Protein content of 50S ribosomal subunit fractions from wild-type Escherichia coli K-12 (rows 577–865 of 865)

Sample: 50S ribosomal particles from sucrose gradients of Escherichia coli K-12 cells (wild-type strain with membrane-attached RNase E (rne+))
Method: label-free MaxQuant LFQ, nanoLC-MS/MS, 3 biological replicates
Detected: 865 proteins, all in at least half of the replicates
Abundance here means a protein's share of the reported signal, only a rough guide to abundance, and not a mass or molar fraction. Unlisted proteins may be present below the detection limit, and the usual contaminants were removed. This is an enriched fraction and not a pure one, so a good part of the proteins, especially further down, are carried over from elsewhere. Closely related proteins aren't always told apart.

metI (D-methionine transport system permease protein MetI): 12 ppm; kdgR (HTH-type transcriptional regulator KdgR): 12 ppm; rluD (Ribosomal large subunit pseudouridine synthase D): 12 ppm; maoP (Macrodomain Ori protein): 12 ppm; uvrB (UvrABC system protein B): 12 ppm; rfbD (dTDP-4-dehydrorhamnose reductase): 12 ppm; trmA (tRNA/tmRNA (uracil-C(5))-methyltransferase): 12 ppm; lpxM (Lipid A biosynthesis myristoyltransferase): 12 ppm; nagD (Ribonucleotide monophosphatase NagD): 12 ppm; oppC (Oligopeptide transport system permease protein OppC): 12 ppm; lysP (Lysine-specific permease LysP): 11 ppm; ubiD (3-octaprenyl-4-hydroxybenzoate carboxy-lyase): 11 ppm, detected in 2 of 3; aspA (Aspartate ammonia-lyase): 11 ppm; yeeN (Probable transcriptional regulatory protein YeeN): 11 ppm; mipA (MltA-interacting protein): 11 ppm; yceF (7-methyl-GTP pyrophosphatase): 11 ppm; barA (Signal transduction histidine-protein kinase BarA): 11 ppm; hsdM (Type I restriction enzyme EcoKI methylase subunit): 11 ppm; bglA (6-phospho-beta-glucosidase BglA): 11 ppm; hflX (GTPase HflX): 11 ppm; rlmJ (Ribosomal RNA large subunit methyltransferase J): 11 ppm; yicH (AsmA family protein YicH): 11 ppm; ruvB (Holliday junction branch migration complex subunit RuvB): 11 ppm; nhaB (Na(+)/H(+) antiporter NhaB): 11 ppm; dxr (1-deoxy-D-xylulose 5-phosphate reductoisomerase): 11 ppm, detected in 2 of 3; dkgA (Methylglyoxal reductase DkgA): 11 ppm, detected in 2 of 3; wecC (UDP-N-acetyl-D-mannosamine dehydrogenase): 11 ppm; rseB (Sigma-E factor regulatory protein RseB): 11 ppm; rsmB (Ribosomal RNA small subunit methyltransferase B): 10 ppm; cmk (Cytidylate kinase): 10 ppm, detected in 2 of 3.
kdsB (3-deoxy-manno-octulosonate cytidylyltransferase): 10 ppm; pmbA (Metalloprotease PmbA): 10 ppm; tatE (Sec-independent protein translocase protein TatE): 10 ppm; infA (Translation initiation factor IF-1): 9.9 ppm, detected in 2 of 3; rfbA (Glucose-1-phosphate thymidylyltransferase 1): 9.8 ppm, detected in 2 of 3; ybhG (UPF0194 membrane protein YbhG): 9.7 ppm; yhbO (Protein/nucleic acid deglycase 2): 9.7 ppm; mscK (Mechanosensitive channel MscK): 9.7 ppm; maeA (NAD-dependent malic enzyme): 9.7 ppm, detected in 2 of 3; sdaA (L-serine dehydratase 1): 9.7 ppm; yeiP (Elongation factor P-like protein): 9.7 ppm; speE (Polyamine aminopropyltransferase): 9.6 ppm; ygiB (UPF0441 protein YgiB): 9.6 ppm; proA (Gamma-glutamyl phosphate reductase): 9.6 ppm; nadC (Nicotinate-nucleotide pyrophosphorylase [carboxylating]): 9.5 ppm; truA (tRNA pseudouridine synthase A): 9.5 ppm, detected in 2 of 3; ispG (4-hydroxy-3-methylbut-2-en-1-yl diphosphate synthase (flavodoxin)): 9.3 ppm; pyrH (Uridylate kinase): 9.1 ppm; fumA (Fumarate hydratase class I, aerobic): 9.1 ppm, detected in 2 of 3; luxS (S-ribosylhomocysteine lyase): 9.1 ppm; yiaD (Probable lipoprotein YiaD): 9.1 ppm; yheS (Probable ATP-binding protein YheS): 9 ppm; fadL (Long-chain fatty acid transport protein): 9 ppm; galU (UTP--glucose-1-phosphate uridylyltransferase): 8.9 ppm, detected in 2 of 3; stpA (DNA-binding protein StpA): 8.9 ppm; yajO (1-deoxyxylulose-5-phosphate synthase YajO): 8.8 ppm; yicC (Endoribonuclease YicC): 8.8 ppm; mdtA (Multidrug resistance protein MdtA): 8.8 ppm; waaC (Lipopolysaccharide heptosyltransferase 1): 8.8 ppm; prmB (Ribosomal protein uL3 glutamine methyltransferase): 8.8 ppm.
ydjA (Putative NAD(P)H nitroreductase YdjA): 8.7 ppm; nagB (Glucosamine-6-phosphate deaminase): 8.7 ppm, detected in 2 of 3; moeA (Molybdopterin molybdenumtransferase): 8.7 ppm; rcsB (Transcriptional regulatory protein RcsB): 8.7 ppm; murC (UDP-N-acetylmuramate--L-alanine ligase): 8.6 ppm; rimP (Ribosome maturation factor RimP): 8.6 ppm; kgtP (Alpha-ketoglutarate permease): 8.6 ppm; ddlA (D-alanine--D-alanine ligase A): 8.6 ppm; rpoN (RNA polymerase sigma-54 factor): 8.6 ppm; carA (Carbamoyl phosphate synthase small chain): 8.5 ppm, detected in 2 of 3; dppA (Dipeptide-binding protein): 8.5 ppm; sppA (Protease 4): 8.5 ppm, detected in 2 of 3; frmA (S-(hydroxymethyl)glutathione dehydrogenase): 8.4 ppm, detected in 2 of 3; codA (Cytosine deaminase): 8.4 ppm, detected in 2 of 3; yghU (Disulfide-bond oxidoreductase YghU): 8.3 ppm; aidB (Putative acyl-CoA dehydrogenase AidB): 8.2 ppm, detected in 2 of 3; nuoA (NADH-quinone oxidoreductase subunit A): 8.1 ppm; hslJ (Heat shock protein HslJ): 8.1 ppm; asd (Aspartate-semialdehyde dehydrogenase): 8 ppm, detected in 2 of 3; serA (D-3-phosphoglycerate dehydrogenase): 8 ppm, detected in 2 of 3; rnb (Exoribonuclease 2): 8 ppm, detected in 2 of 3; rph (Ribonuclease PH): 7.9 ppm; feoB (Fe(2+) transporter FeoB): 7.8 ppm; ydbK (Probable pyruvate-flavodoxin oxidoreductase): 7.8 ppm; ynhG (Probable L,D-transpeptidase YnhG): 7.8 ppm; ycaC (Probable hydrolase YcaC): 7.8 ppm, detected in 2 of 3; moaB (Molybdenum cofactor biosynthesis protein B): 7.7 ppm; ykgG (Uncharacterized protein YkgG): 7.7 ppm, detected in 2 of 3; galF (UTP--glucose-1-phosphate uridylyltransferase): 7.7 ppm, detected in 2 of 3; hslV (ATP-dependent protease subunit HslV): 7.6 ppm.
yciC (UPF0259 membrane protein YciC): 7.5 ppm; crl (Sigma factor-binding protein Crl): 7.5 ppm; yciA (Acyl-CoA thioester hydrolase YciA): 7.4 ppm; yejF (Uncharacterized ABC transporter ATP-binding protein YejF): 7.3 ppm; ligA (DNA ligase): 7.3 ppm, detected in 2 of 3; ldhA (D-lactate dehydrogenase): 7.2 ppm, detected in 2 of 3; selD (Selenide, water dikinase): 7.1 ppm; wecB (UDP-N-acetylglucosamine 2-epimerase): 7.1 ppm; rsmE (Ribosomal RNA small subunit methyltransferase E): 7 ppm, detected in 2 of 3; add (Adenosine deaminase): 6.9 ppm, detected in 2 of 3; hslR (Heat shock protein 15): 6.9 ppm, detected in 2 of 3; murE (UDP-N-acetylmuramoyl-L-alanyl-D-glutamate--2,6-diaminopimelate ligase): 6.8 ppm, detected in 2 of 3; accA (Acetyl-coenzyme A carboxylase carboxyl transferase subunit alpha): 6.8 ppm; ybdG (Mechanosensing system component YbdG): 6.7 ppm; xseA (Exodeoxyribonuclease 7 large subunit): 6.7 ppm, detected in 2 of 3; rbsC (Ribose import permease protein RbsC): 6.7 ppm; dapA (4-hydroxy-tetrahydrodipicolinate synthase): 6.7 ppm, detected in 2 of 3; iscR (HTH-type transcriptional regulator IscR): 6.6 ppm; folE (GTP cyclohydrolase 1): 6.6 ppm, detected in 2 of 3; proB (Glutamate 5-kinase): 6.6 ppm; iscU (Iron-sulfur cluster assembly scaffold protein IscU): 6.5 ppm; proC (Pyrroline-5-carboxylate reductase): 6.4 ppm; ycfP (UPF0227 protein YcfP): 6.4 ppm, detected in 2 of 3; yceD (Large ribosomal RNA subunit accumulation protein YceD): 6.4 ppm, detected in 2 of 3; yaiI (UPF0178 protein YaiI): 6.4 ppm; tyrA (T-protein): 6.4 ppm; dut (Deoxyuridine 5'-triphosphate nucleotidohydrolase): 6.2 ppm; lolE (Lipoprotein-releasing system transmembrane protein LolE): 6.2 ppm; fadR (Fatty acid metabolism regulator protein): 6.1 ppm, detected in 2 of 3; artI (Putative ABC transporter arginine-binding protein 2): 6.1 ppm, detected in 2 of 3.
yjbJ (UPF0337 protein YjbJ): 6.1 ppm, detected in 2 of 3; ispU (Ditrans,polycis-undecaprenyl-diphosphate synthase ((2E,6E)-farnesyl-diphosphate specific)): 6.1 ppm; ybeD (UPF0250 protein YbeD): 6 ppm; manA (Mannose-6-phosphate isomerase): 6 ppm; def (Peptide deformylase): 6 ppm, detected in 2 of 3; gshA (Glutamate--cysteine ligase): 6 ppm, detected in 2 of 3; pepN (Aminopeptidase N): 5.9 ppm, detected in 2 of 3; pyrF (Orotidine 5'-phosphate decarboxylase): 5.9 ppm; elyC (Envelope biogenesis factor ElyC): 5.9 ppm, detected in 2 of 3; purU (Formyltetrahydrofolate deformylase): 5.8 ppm, detected in 2 of 3; panD (Aspartate 1-decarboxylase): 5.8 ppm; ftsP (Cell division protein FtsP): 5.6 ppm, detected in 2 of 3; rcsD (Phosphotransferase RcsD): 5.6 ppm; dsbA (Thiol:disulfide interchange protein DsbA): 5.5 ppm, detected in 2 of 3; fimC (Chaperone protein FimC): 5.5 ppm; yoaE (UPF0053 inner membrane protein YoaE): 5.4 ppm, detected in 2 of 3; alaA (Glutamate-pyruvate aminotransferase AlaA): 5.4 ppm; treB (PTS system trehalose-specific EIIBC component): 5.4 ppm; waaQ (Lipopolysaccharide heptosyltransferase 3): 5.4 ppm; rob (Right origin-binding protein): 5.3 ppm, detected in 2 of 3; glpT (Glycerol-3-phosphate transporter): 5.3 ppm; rnd (Ribonuclease D): 5.2 ppm, detected in 2 of 3; rsmA (Ribosomal RNA small subunit methyltransferase A): 5.1 ppm, detected in 2 of 3; yhjG (AsmA family protein YhjG): 5 ppm; csdA (Cysteine desulfurase CsdA): 5 ppm; gsk (Guanosine-inosine kinase): 5 ppm; seqA (Negative modulator of initiation of replication): 4.9 ppm; lptM (LPS-assembly lipoprotein LptM): 4.9 ppm; era (GTPase Era): 4.9 ppm, detected in 2 of 3; dcuA (C4-dicarboxylate transporter DcuA): 4.8 ppm.
asmA (Protein AsmA): 4.8 ppm; lpxC (UDP-3-O-acyl-N-acetylglucosamine deacetylase): 4.8 ppm; dadA (D-amino acid dehydrogenase): 4.8 ppm; parE (DNA topoisomerase 4 subunit B): 4.8 ppm; trmD (tRNA (guanine-N(1)-)-methyltransferase): 4.8 ppm; tyrR (HTH-type transcriptional regulatory protein TyrR): 4.7 ppm; fdx (2Fe-2S ferredoxin): 4.7 ppm; yibL (Uncharacterized protein YibL): 4.7 ppm, detected in 2 of 3; ybhA (Pyridoxal phosphate phosphatase YbhA): 4.6 ppm, detected in 2 of 3; rdgB (dITP/XTP pyrophosphatase): 4.6 ppm, detected in 2 of 3; mfd (Transcription-repair-coupling factor): 4.6 ppm; gpmB (Probable phosphoglycerate mutase GpmB): 4.5 ppm; ygfB (UPF0149 protein YgfB): 4.5 ppm, detected in 2 of 3; ygaP (Thiosulfate sulfurtransferase YgaP): 4.5 ppm, detected in 2 of 3; usg (USG-1 protein): 4.5 ppm, detected in 2 of 3; ribB (3,4-dihydroxy-2-butanone 4-phosphate synthase): 4.3 ppm, detected in 2 of 3; wbbJ (Putative lipopolysaccharide biosynthesis O-acetyl transferase WbbJ): 4.3 ppm; pth (Peptidyl-tRNA hydrolase): 4.3 ppm; hemH (Ferrochelatase): 4.3 ppm, detected in 2 of 3; dnaE (DNA polymerase III subunit alpha): 4.2 ppm, detected in 2 of 3; aroB (3-dehydroquinate synthase): 4.1 ppm, detected in 2 of 3; yfbU (UPF0304 protein YfbU): 4 ppm, detected in 2 of 3; dusA (tRNA-dihydrouridine(20/20a) synthase): 4 ppm, detected in 2 of 3; iadA (Isoaspartyl dipeptidase): 4 ppm, detected in 2 of 3; slt (Soluble lytic murein transglycosylase): 4 ppm; nagZ (Beta-hexosaminidase): 4 ppm, detected in 2 of 3; rdsA (Ribosomal RNA dihydrouridine synthase): 4 ppm; cspA (Cold shock protein CspA): 3.9 ppm; cnoX (Chaperedoxin): 3.9 ppm, detected in 2 of 3; yciY (Uncharacterized protein YciY): 3.9 ppm, detected in 2 of 3.
cysJ (Sulfite reductase [NADPH] flavoprotein alpha-component): 3.9 ppm, detected in 2 of 3; csrA (Carbon storage regulator): 3.8 ppm; bcp (Peroxiredoxin Bcp): 3.8 ppm, detected in 2 of 3; frsA (Esterase FrsA): 3.8 ppm, detected in 2 of 3; mnmA (tRNA-specific 2-thiouridylase MnmA): 3.8 ppm; mtlD (Mannitol-1-phosphate 5-dehydrogenase): 3.8 ppm; sseA (3-mercaptopyruvate sulfurtransferase): 3.8 ppm, detected in 2 of 3; nuoE (NADH-quinone oxidoreductase subunit E): 3.8 ppm; sufD (Iron-sulfur cluster assembly protein SufD): 3.7 ppm; ygiC (Putative acid--amine ligase YgiC): 3.6 ppm, detected in 2 of 3; mdtK (Multidrug resistance protein MdtK): 3.6 ppm, detected in 2 of 3; glnB (Nitrogen regulatory protein P-II 1): 3.6 ppm, detected in 2 of 3; tonB (Protein TonB): 3.6 ppm; pepP (Xaa-Pro aminopeptidase): 3.6 ppm, detected in 2 of 3; tsaB (tRNA threonylcarbamoyladenosine biosynthesis protein TsaB): 3.5 ppm, detected in 2 of 3; ygiW (Protein YgiW): 3.5 ppm, detected in 2 of 3; ydhQ (Protein YdhQ): 3.4 ppm; queD (6-carboxy-5,6,7,8-tetrahydropterin synthase): 3.4 ppm; lpxA (Acyl-[acyl-carrier-protein]--UDP-N-acetylglucosamine O-acyltransferase): 3.4 ppm, detected in 2 of 3; artM (Arginine ABC transporter permease protein ArtM): 3.4 ppm, detected in 2 of 3; ybiW (Probable dehydratase YbiW): 3.3 ppm; queA (S-adenosylmethionine:tRNA ribosyltransferase-isomerase): 3.3 ppm, detected in 2 of 3; mdoH (Glucans biosynthesis glucosyltransferase H): 3.3 ppm; malE (Maltose/maltodextrin-binding periplasmic protein): 3.3 ppm; minD (Septum site-determining protein MinD): 3.3 ppm, detected in 2 of 3; yeaD (Putative glucose-6-phosphate 1-epimerase): 3.2 ppm, detected in 2 of 3; tsaD (tRNA N6-adenosine threonylcarbamoyltransferase): 3.2 ppm; gntT (High-affinity gluconate transporter): 3.2 ppm; pdxJ (Pyridoxine 5'-phosphate synthase): 3.2 ppm, detected in 2 of 3; sbcC (Nuclease SbcCD subunit C): 3.1 ppm.
mppA (Periplasmic murein peptide-binding protein MppA): 3.1 ppm; der (GTPase Der): 3.1 ppm, detected in 2 of 3; rbsA (Ribose import ATP-binding protein RbsA): 3.1 ppm, detected in 2 of 3; gadA (Glutamate decarboxylase alpha): 3 ppm; rffG (dTDP-glucose 4,6-dehydratase 2): 3 ppm, detected in 2 of 3; ppsA (Phosphoenolpyruvate synthase): 3 ppm, detected in 2 of 3; yebC (Probable transcriptional regulatory protein YebC): 3 ppm, detected in 2 of 3; clpA (ATP-dependent Clp protease ATP-binding subunit ClpA): 3 ppm; uxaC (Uronate isomerase): 2.9 ppm, detected in 2 of 3; nupC (Nucleoside permease NupC): 2.9 ppm; lysR (Transcriptional activator protein LysR): 2.9 ppm; tolC (Outer membrane protein TolC): 2.8 ppm; mdlA (Multidrug resistance-like ATP-binding protein MdlA): 2.8 ppm; mdtF (Multidrug resistance protein MdtF): 2.7 ppm, detected in 2 of 3; dedD (Cell division protein DedD): 2.7 ppm, detected in 2 of 3; hupB (DNA-binding protein HU-beta): 2.7 ppm, detected in 2 of 3; agp (Glucose-1-phosphatase): 2.7 ppm, detected in 2 of 3; gabD (Succinate-semialdehyde dehydrogenase [NADP(+)] GabD): 2.7 ppm, detected in 2 of 3; mprA (Transcriptional repressor MprA): 2.6 ppm, detected in 2 of 3; recN (DNA repair protein RecN): 2.6 ppm, detected in 2 of 3; rlmM (Ribosomal RNA large subunit methyltransferase M): 2.6 ppm, detected in 2 of 3; serC (Phosphoserine aminotransferase): 2.5 ppm, detected in 2 of 3; yeaG (Serine/threonine kinase YeaG): 2.5 ppm; speG (Spermidine N(1)-acetyltransferase): 2.5 ppm; hsdR (Type I restriction enzyme EcoKI endonuclease subunit): 2.5 ppm; folX (Dihydroneopterin triphosphate 2'-epimerase): 2.5 ppm, detected in 2 of 3; uspG (Universal stress protein UP12): 2.5 ppm, detected in 2 of 3; murJ (Lipid II flippase MurJ): 2.4 ppm; bolA (DNA-binding transcriptional regulator BolA): 2.4 ppm; dsbC (Thiol:disulfide interchange protein DsbC): 2.3 ppm.
ppiC (Peptidyl-prolyl cis-trans isomerase C): 2.3 ppm, detected in 2 of 3; yciT (Uncharacterized HTH-type transcriptional regulator YciT): 2.3 ppm; frdC (Fumarate reductase subunit C): 2.2 ppm; lptE (LPS-assembly lipoprotein LptE): 2.2 ppm; ypfJ (Uncharacterized protein YpfJ): 2.2 ppm; ribA (GTP cyclohydrolase-2): 2.1 ppm, detected in 2 of 3; arcB (Aerobic respiration control sensor protein ArcB): 2.1 ppm, detected in 2 of 3; mutS (DNA mismatch repair protein MutS): 2.1 ppm, detected in 2 of 3; erpA (Iron-sulfur cluster insertion protein ErpA): 2.1 ppm, detected in 2 of 3; yjhR (Putative uncharacterized protein YjhR): 2.1 ppm; wecG (UDP-N-acetyl-D-mannosaminuronic acid transferase): 2 ppm; murB (UDP-N-acetylenolpyruvoylglucosamine reductase): 2 ppm, detected in 2 of 3; greB (Transcription elongation factor GreB): 1.9 ppm; yggX (Probable Fe(2+)-trafficking protein): 1.9 ppm, detected in 2 of 3; ygjP (UTP pyrophosphatase): 1.8 ppm; ybhB (UPF0098 protein YbhB): 1.8 ppm, detected in 2 of 3; yjdM (Protein YjdM): 1.8 ppm; bglX (Periplasmic beta-glucosidase): 1.7 ppm, detected in 2 of 3; rsxG (Ion-translocating oxidoreductase complex subunit G): 1.6 ppm; roxA (Ribosomal protein uL16 3-hydroxylase): 1.6 ppm, detected in 2 of 3; rraB (Regulator of ribonuclease activity B): 1.6 ppm, detected in 2 of 3; msyB (Acidic protein MsyB): 1.6 ppm, detected in 2 of 3; galK (Galactokinase): 1.5 ppm; ribD (Riboflavin biosynthesis protein RibD): 1.4 ppm, detected in 2 of 3; ispH (4-hydroxy-3-methylbut-2-enyl diphosphate reductase): 1.4 ppm, detected in 2 of 3; ykfA (Uncharacterized protein YkfA): 1.4 ppm, detected in 2 of 3; lsrF (3-hydroxy-5-phosphonooxypentane-2,4-dione thiolase): 1.4 ppm; ubiK (Ubiquinone biosynthesis accessory factor UbiK): 1.4 ppm; wbbK (Putative glycosyltransferase WbbK): 1.4 ppm, detected in 2 of 3; yaeH (UPF0325 protein YaeH): 1.4 ppm, detected in 2 of 3.
msrC (Free methionine-R-sulfoxide reductase): 1.4 ppm, detected in 2 of 3; uxuA (Mannonate dehydratase): 1.3 ppm; ubiG (Ubiquinone biosynthesis O-methyltransferase): 1.3 ppm, detected in 2 of 3; guaC (GMP reductase): 1.3 ppm; uspF (Universal stress protein F): 1.2 ppm, detected in 2 of 3; rluA (Dual-specificity RNA pseudouridine synthase RluA): 1.2 ppm; asnA (Aspartate--ammonia ligase): 1.1 ppm; ompT (Protease 7): 1.1 ppm; yqjE (Inner membrane protein YqjE): 1.1 ppm, detected in 2 of 3; nagC (DNA-binding transcriptional dual regulator NagC): 0.88 ppm, detected in 2 of 3; cbpA (Curved DNA-binding protein): 0.81 ppm, detected in 2 of 3; ung (Uracil-DNA glycosylase): 0.72 ppm, detected in 2 of 3; syd (Protein Syd): 0.68 ppm; dgcJ (Probable diguanylate cyclase DgcJ): 0.62 ppm, detected in 2 of 3; rsmF (Ribosomal RNA small subunit methyltransferase F): 0.42 ppm; azoR (FMN-dependent NADH:quinone oxidoreductase): 0.4 ppm, detected in 2 of 3; dapE (Succinyl-diaminopimelate desuccinylase): 0.37 ppm; adeP (Adenine permease AdeP): 0.13 ppm; gluQ (Glutamyl-Q tRNA(Asp) synthetase): 0.079 ppm.